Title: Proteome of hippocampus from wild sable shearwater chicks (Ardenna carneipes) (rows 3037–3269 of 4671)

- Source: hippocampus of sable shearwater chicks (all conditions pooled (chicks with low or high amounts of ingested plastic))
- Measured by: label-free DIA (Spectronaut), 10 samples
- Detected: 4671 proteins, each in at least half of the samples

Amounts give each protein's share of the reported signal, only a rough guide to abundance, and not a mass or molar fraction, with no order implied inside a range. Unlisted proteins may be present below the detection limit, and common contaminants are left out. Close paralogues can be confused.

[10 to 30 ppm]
- KFV88902.1 (Nuclear pore complex protein Nup50)
- KFV88938.1 (TBC1 domain family member 15, partial)
- KFV89333.1 (Arylamine N-acetyltransferase, liver isozyme, partial)
- KFV89438.1 (N-acyl-phosphatidylethanolamine-hydrolyzing phospholipase D, partial)
- KFV89453.1 (Cytosolic Fe-S cluster assembly factor NARFL, partial)
- KFV89540.1 (Nicotinamide mononucleotide adenylyltransferase 1, partial)
- KFV89719.1 (Transmembrane and TPR repeat-containing protein 3, partial)
- KFV89816.1 (NEDD8 ultimate buster 1, partial)
- KFV89843.1 (Exportin-T)
- KFV89877.1 (Microtubule-associated protein 1A, partial)
- KFV89972.1 (Isoaspartyl peptidase/L-asparaginase, partial)
- KFV90408.1 (Heterogeneous nuclear ribonucleoprotein L-like, partial)
- KFV90624.1 (Ectoderm-neural cortex protein 1)
- KFV90639.1 (Ankyrin repeat domain-containing protein 29, partial)
- KFV91014.1 (YTH domain family protein 1, partial)
- KFV91035.1 (Ancient ubiquitous protein 1, partial)
- KFV91699.1 (Ubiquitin-conjugating enzyme E2 E3)
- KFV92012.1 (NIPA-like 3)
- KFV92351.1 (Ubiquitin domain-containing protein UBFD1, partial)
- KFV92455.1 (Signal recognition particle 14 kDa protein, partial)
- KFV92467.1 (UPF0364 protein C6orf211, partial)
- KFV92474.1 (Regulation of nuclear pre-mRNA domain-containing protein 1A, partial)
- KFV92908.1 (E3 ubiquitin-protein ligase MARCH5, partial)
- KFV93357.1 (COUP transcription factor 2, partial)
- KFV93361.1 (Zyxin, partial)
- KFV93779.1 (Mitochondrial-processing peptidase subunit beta, partial)
- KFV94016.1 (N-alpha-acetyltransferase 35, NatC auxiliary subunit, partial)
- KFV94102.1 (Huntingtin, partial)
- KFV94531.1 (Vacuolar protein-sorting-associated protein 36, partial)
- KFV94551.1 (Protein FAM107A, partial)
- KFV94718.1 (14 kDa phosphohistidine phosphatase, partial)
- KFV94819.1 (Protein transport protein Sec61 subunit alpha isoform 2, partial)
- KFV94948.1 (Cyclin-G-associated kinase, partial)
- KFV95105.1 (Ras-related protein Rab-30)
- KFV95222.1 (Poly(ADP-ribose) glycohydrolase ARH3, partial)
- KFV95276.1 (PHD finger-like domain-containing protein 5A, partial)
- KFV95328.1 (hypothetical protein N327_00548, partial)
- KFV95620.1 (TBC1 domain family member 2B, partial)
- KFV95830.1 (SUN domain-containing protein 1, partial)
- KFV96535.1 (Ras-related protein Rab-37, partial)
- KFV96598.1 (Sorting nexin-17, partial)
- KFV96730.1 (Leucine zipper protein 1, partial)
- KFV96732.1 (T-lymphoma invasion and metastasis-inducing protein 2, partial)
- KFV97177.1 (SEC14 domain and spectrin repeat-containing protein 1, partial)
- KFV97942.1 (Myosin phosphatase Rho-interacting protein, partial)
- KFV98191.1 (Spartin, partial)
- KFV98293.1 (LYR motif-containing protein 1)
- KFV98711.1 (Translation initiation factor eIF-2B subunit gamma, partial)
- KFV98928.1 (Metastasis-associated protein MTA1, partial)
- KFV99007.1 (Translation initiation factor eIF-2B subunit epsilon, partial)
- KFV99087.1 (Ras GTPase-activating protein nGAP, partial)
- KFV99196.1 (Transmembrane protein 132D, partial)
- KFV99348.1 (hypothetical protein N327_05794, partial)
- KFV99381.1 (Small ubiquitin-related modifier 2, partial)
- KFV99713.1 (Copine-4, partial)
- KFV99818.1 (Calponin-3, partial)
- KFV99849.1 (HEAT repeat-containing protein 5B, partial)
- KFW00231.1 (Rho guanine nucleotide exchange factor 4, partial)
- KFW00236.1 (Glucosamine-6-phosphate isomerase 1, partial)
- KFW00286.1 (Eukaryotic translation initiation factor 3 subunit J, partial)
- KFW00310.1 (ER membrane protein complex subunit 3, partial)
- KFW00336.1 (Partitioning defective 6 beta, partial)
- KFW00499.1 (Splicing factor 45)
- KFW00505.1 (Son of sevenless 1, partial)
- KFW00538.1 (Adseverin, partial)
- KFW00624.1 (3-hydroxybutyrate dehydrogenase type 2, partial)
- KFW00631.1 (UPF0556 protein C19orf10, partial)
- KFW00836.1 (Receptor-type tyrosine-protein phosphatase T, partial)
- KFW00880.1 (Uncharacterized protein C12orf4, partial)
- KFW00895.1 (Ribosome-binding protein 1, partial)
- KFW00918.1 (Golgi phosphoprotein 3, partial)
- KFW01111.1 (Tyrosine-protein phosphatase non-receptor type 5, partial)
- KFW01274.1 (Protein FAM185A, partial)
- KFW01560.1 (Bifunctional glutamate/proline--tRNA ligase, partial)
- KFW01860.1 (Clavesin-2, partial)
- KFW02705.1 (FERM domain-containing protein 5, partial)
- KFW02989.1 (WD repeat and FYVE domain-containing protein 3, partial)
- KFW03096.1 (Solute carrier family 22 member 23, partial)
- KFW03147.1 (U5 small nuclear ribonucleoprotein 40 kDa protein, partial)
- KFW03150.1 (Bifunctional arginine demethylase and lysyl-hydroxylase JMJD6, partial)
- KFW03348.1 (H/ACA ribonucleoprotein complex subunit 1, partial)
- KFW03364.1 (von Willebrand factor A domain-containing protein 8, partial)
- KFW03408.1 (DCC-interacting protein 13-beta, partial)
- KFW03530.1 (Chromodomain-helicase-DNA-binding protein 2, partial)
- KFW03638.1 (Nucleoredoxin, partial)
- KFW04486.1 (COP9 signalosome complex subunit 5, partial)
- KFW04501.1 (Double-strand break repair protein MRE11, partial)
- KFW04596.1 (Protein transport protein Sec61 subunit alpha isoform 1, partial)
- KFW04643.1 (E3 ubiquitin-protein ligase MIB1, partial)
- KFW04769.1 (Regulator of microtubule dynamics protein 3, partial)
- KFW04816.1 (Polyphosphoinositide phosphatase, partial)
- KFW04864.1 (Importin subunit alpha-5, partial)
- KFW05041.1 (Gamma-tubulin complex component 3, partial)
- KFW05181.1 (E3 ubiquitin-protein ligase MGRN1, partial)
- KFW05356.1 (Pseudopodium-enriched atypical kinase 1)
- KFW05393.1 (Adenomatous polyposis coli protein, partial)
- KFW05503.1 (Coiled-coil domain-containing protein 134, partial)
- KFW05810.1 (Serine/threonine-protein kinase PAK 7, partial)
- KFW06039.1 (Focal adhesion kinase 1, partial)
- KFW06208.1 (Netrin-G1, partial)
- KFW06277.1 (Vesicle transport through interaction with t-SNAREs 1B, partial)
- KFW06285.1 (Tripartite motif-containing protein 15, partial)
- KFW06420.1 (NADH dehydrogenase)
- KFW06944.1 (Methyl-CpG-binding domain protein 3, partial)
- KFW07141.1 (Dol-P-Man:Man(7)GlcNAc(2)-PP-Dol alpha-1,6-mannosyltransferase)
- KFW07410.1 (Serine/threonine-protein phosphatase 2A 55 kDa regulatory subunit B gamma isoform, partial)
- KFW07532.1 (Transmembrane anterior posterior transformation protein 1, partial)
- KFW07729.1 (Protein kinase C-binding protein NELL1, partial)
- KFW07775.1 (Metabotropic glutamate receptor 4, partial)
- KFW08046.1 (Polypeptide N-acetylgalactosaminyltransferase 2, partial)
- KFW08366.1 (Mitochondrial fission regulator 1-like, partial)
- KFW08445.1 (Dehydrogenase/reductase SDR family member 7B, partial)
- KFW08527.1 (hypothetical protein N327_03748, partial)
- KFW08565.1 (CD82 antigen, partial)
- KFW08586.1 (hypothetical protein N327_12432, partial)
- KFW08754.1 (Potassium voltage-gated channel subfamily C member 4, partial)
- KFW09079.1 (Calpain-5)
- KFW09121.1 (Centrosomal protein of 41 kDa, partial)
- KFW09342.1 (H(+)/Cl(-) exchange transporter 3)
- KFW09561.1 (Potassium voltage-gated channel subfamily KQT member 2, partial)
- KFW09843.1 (putative phospholipid-transporting ATPase IF, partial)
- KFW10247.1 (Cysteine protease ATG4B, partial)
- KFW10339.1 (Fatty-acid amide hydrolase 2, partial)
- KFW10533.1 (Contactin-6, partial)
- KFW10640.1 (Nucleolar transcription factor 1, partial)
- KFW11132.1 (Peroxisomal 2,4-dienoyl-CoA reductase, partial)
- KFW11451.1 (Tyrosine-protein kinase receptor TYRO3, partial)
- KFW11490.1 (Non-lysosomal glucosylceramidase, partial)
- KFW11504.1 (Dual specificity tyrosine-phosphorylation-regulated kinase 1A, partial)
- KFW11843.1 (26S proteasome non-ATPase regulatory subunit 5, partial)
- KFW11894.1 (N-alpha-acetyltransferase 50, partial)
- KFW12278.1 (Nicastrin, partial)
- QOD97295.1 (NADH dehydrogenase subunit 4 (mitochondrion))
- XP_009570420.1 (ubiquitin conjugation factor E4 B)
- XP_009570615.1 (ATP-dependent zinc metalloprotease YME1L1, partial)
- XP_009570625.1 (protein FAM171A1-like)
- XP_009570661.1 (junctional protein associated with coronary artery disease)
- XP_009570942.1 (E3 ubiquitin-protein ligase Itchy homolog isoform X1)
- XP_009571005.1 (ribonuclease UK114)
- XP_009571226.1 (receptor tyrosine-protein kinase erbB-4-like, partial)
- XP_009571310.1 (isoleucine--tRNA ligase, cytoplasmic-like)
- XP_009571342.1 (junction-mediating and -regulatory protein-like, partial)
- XP_009571669.1 (oxysterol-binding protein-related protein 9, partial)
- XP_009571738.1 (E3 ubiquitin-protein ligase HECTD3, partial)
- XP_009571932.1 (LOW QUALITY PROTEIN: DOMON domain-containing protein FRRS1L)
- XP_009571974.1 (transmembrane protein 178B-like, partial)
- XP_009572458.1 (solute carrier family 25 member 46, partial)
- XP_009572707.1 (myotubularin-related protein 13-like, partial)
- XP_009573130.1 (gamma-aminobutyric acid receptor subunit alpha-5, partial)
- XP_009573153.1 (nuclear factor 1 A-type, partial)
- XP_009573156.1 (39S ribosomal protein L51, mitochondrial, partial)
- XP_009573363.1 (vesicle transport through interaction with t-SNAREs homolog 1A, partial)
- XP_009573499.1 (FACT complex subunit SPT16, partial)
- XP_009573680.1 (LOW QUALITY PROTEIN: stomatin-like protein 2, mitochondrial, partial)
- XP_009573793.1 (reticulon-4-interacting protein 1, mitochondrial-like, partial)
- XP_009573824.1 (ubiquitin carboxyl-terminal hydrolase 4, partial)
- XP_009573849.1 (probable global transcription activator SNF2L2, partial)
- XP_009573949.1 (WD repeat-containing protein 26)
- XP_009573956.1 (junction-mediating and -regulatory protein, partial)
- XP_009574004.1 (autophagy-related protein 9A)
- XP_009574149.1 (WD repeat-containing protein 61)
- XP_009574224.1 (synaptic vesicle glycoprotein 2C-like, partial)
- XP_009574431.1 (putative deoxyribose-phosphate aldolase, partial)
- XP_009574445.1 (nitric oxide-associated protein 1, partial)
- XP_009574463.1 (LOW QUALITY PROTEIN: rho guanine nucleotide exchange factor 5)
- XP_009574551.1 (LOW QUALITY PROTEIN: alpha-2-macroglobulin-like protein 1)
- XP_009574822.1 (catenin delta-2-like, partial)
- XP_009575229.1 (high affinity cationic amino acid transporter 1)
- XP_009575255.1 (solute carrier family 22 member 16)
- XP_009575277.1 (oxysterol-binding protein-related protein 8)
- XP_009575315.1 (dolichyl-diphosphooligosaccharide--protein glycosyltransferase subunit DAD1, partial)
- XP_009575823.1 (1-phosphatidylinositol 4,5-bisphosphate phosphodiesterase delta-4)
- XP_009576221.1 (ephrin type-A receptor 3)
- XP_009576238.1 (phosphatidylinositol 4-kinase type 2-alpha, partial)
- XP_009576688.1 (LOW QUALITY PROTEIN: regulatory-associated protein of mTOR)
- XP_009576773.1 (collagen alpha-1(XVIII) chain-like, partial)
- XP_009577149.1 (midkine-like, partial)
- XP_009577246.1 (SUN domain-containing protein 2, partial)
- XP_009577414.1 (PH and SEC7 domain-containing protein 2-like, partial)
- XP_009577551.1 (nesprin-1-like, partial)
- XP_009578658.1 (FAD synthase, partial)
- XP_009578659.1 (vesicle transport protein USE1)
- XP_009578667.1 (calcium-activated potassium channel subunit alpha-1-like, partial)
- XP_009578705.1 (U2 snRNP-associated SURP motif-containing protein-like, partial)
- XP_009578947.1 (cullin-4B)
- XP_009579066.1 (GTP-binding protein SAR1a)
- XP_009579745.1 (brain-specific angiogenesis inhibitor 1-like, partial)
- XP_009579781.1 (zinc finger CCCH domain-containing protein 7B, partial)
- XP_009579836.1 (immunoglobulin superfamily member 21, partial)
- XP_009580026.1 (plexin-A2-like, partial)
- XP_009580236.1 (alpha-methylacyl-CoA racemase)
- XP_009580301.1 (UPF0183 protein C16orf70 homolog, partial)
- XP_009580545.1 (tyrosine-protein kinase SYK, partial)
- XP_009580623.1 (LOW QUALITY PROTEIN: BRISC complex subunit Abro1)
- XP_009580727.1 (glypican-4-like, partial)
- XP_009580742.1 (uncharacterized protein LOC104080148)
- XP_009580799.1 (receptor-type tyrosine-protein phosphatase F, partial)
- XP_009580849.1 (RNA-binding protein EWS, partial)
- XP_009581348.1 (katanin p60 ATPase-containing subunit A-like 1 {ECO:0000255)
- XP_009581609.1 (synaptopodin, partial)
- XP_009582458.1 (immunoglobulin superfamily member 3-like)
- XP_009582463.1 (ATP-dependent RNA helicase A, partial)
- XP_009582578.1 (ryanodine receptor 3-like, partial)
- XP_009582712.1 (PH and SEC7 domain-containing protein 2-like, partial)
- XP_009582734.1 (MAM domain-containing glycosylphosphatidylinositol anchor protein 2-like)
- XP_009582928.1 (double C2-like domain-containing protein beta)
- XP_009582933.1 (receptor tyrosine-protein kinase erbB-4, partial)
- XP_009583161.1 (reticulon-4-interacting protein 1, mitochondrial-like, partial)
- XP_009583296.1 (protein-L-isoaspartate O-methyltransferase domain-containing protein 1-like, partial)
- XP_009583428.1 (epidermal retinol dehydrogenase 2)
- XP_009583464.1 (cleavage and polyadenylation specificity factor subunit 5)
- XP_009583732.1 (RAC-gamma serine/threonine-protein kinase-like, partial)
- XP_009583853.1 (neuroligin-4, X-linked, partial)
- XP_009584121.1 (traf2 and NCK-interacting protein kinase, partial)
- XP_009584229.1 (roundabout homolog 1, partial)
- XP_009584632.1 (H/ACA ribonucleoprotein complex subunit 4, partial)
- XP_009584760.1 (unconventional myosin-Ib, partial)
- XP_009584849.1 (eukaryotic translation initiation factor 3 subunit H {ECO:0000255)
- XP_009585046.1 (LOW QUALITY PROTEIN: peptidyl-prolyl cis-trans isomerase FKBP5-like, partial)
- XP_009585088.1 (band 4.1-like protein 2, partial)
- XP_009585622.1 (SWI/SNF-related matrix-associated actin-dependent regulator of chromatin subfamily D member 3-like)
- XP_009585694.1 (LOW QUALITY PROTEIN: amyloid beta A4 precursor protein-binding family A member 1, partial)
- XP_009585778.1 (complex I intermediate-associated protein 30, mitochondrial)
- XP_009585820.1 (UBX domain-containing protein 2B, partial)
- XP_009585920.1 (protein C3orf33 homolog, partial)
- XP_009585973.1 (protein phosphatase 1 regulatory subunit 3D-like)
- XP_009586088.1 (katanin p80 WD40 repeat-containing subunit B1 isoform X1)
- XP_009586169.1 (high affinity cAMP-specific and IBMX-insensitive 3',5'-cyclic phosphodiesterase 8A-like)
- XP_009586201.1 (selenoprotein T, partial)
- XP_009586376.1 (HEAT repeat-containing protein 5B-like, partial)
- XP_009586378.1 (LOW QUALITY PROTEIN: 40S ribosomal protein S21-like, partial)
- XP_009586380.1 (unconventional myosin-VI-like, partial)
- XP_009586458.1 (leucine zipper protein 2, partial)